**Azoxymethane and lipids of normal-looking rat colon (negative-ion mode)**

Rats were injected with azoxymethane (AOM), a carcinogen that methylates DNA in the colon and induces tumours. Normal-appearing colon from these rats was compared with colon from untreated controls. Lipids were profiled by negative-mode LC-MS.

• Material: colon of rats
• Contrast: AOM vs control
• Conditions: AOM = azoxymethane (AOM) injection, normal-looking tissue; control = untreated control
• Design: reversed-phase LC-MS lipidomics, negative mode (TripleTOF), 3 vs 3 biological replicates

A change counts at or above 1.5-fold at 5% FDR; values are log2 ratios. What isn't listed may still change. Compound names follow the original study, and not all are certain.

Of 249 compounds compared, 13 were higher and 1 lower in “AOM” than in “control”.

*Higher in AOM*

| molecule | log2 fold change | same direction in |
| --- | --- | --- |
| FA 24:0 | +1.5 | 3/3 |
| FA 24:3 | +1.3 | 3/3 |
| FA 22:0 | +1.2 | 3/3 |
| FA 22:1 | +1.1 | 3/3 |
| FA 20:1 | +1.0 | 3/3 |
| FA 22:2 | +1.0 | 3/3 |
| Arachidonic acid | +1.0 | 3/3 |
| FA 20:2 | +1.0 | 3/3 |
| FA 20:0 | +0.9 | 3/3 |
| FA 22:3 | +0.8 | 3/3 |
| FA 24:1 | +0.8 | 3/3 |
| FA 24:2 | +0.8 | 3/3 |
| FA 18:2 | +0.6 | 3/3 |

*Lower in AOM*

| name | log2 fold change | same direction in |
| --- | --- | --- |
| PE 38:5 | -0.6 | 3/3 |

Almost every change is a rise in free fatty acids across chain lengths, including very-long-chain saturated ones (24:0, 22:0), arachidonate and linoleate. PE 38:5 falls. Free fatty acids in tissue can also increase through lipolysis during sample handling, so these shifts are best read with that in mind.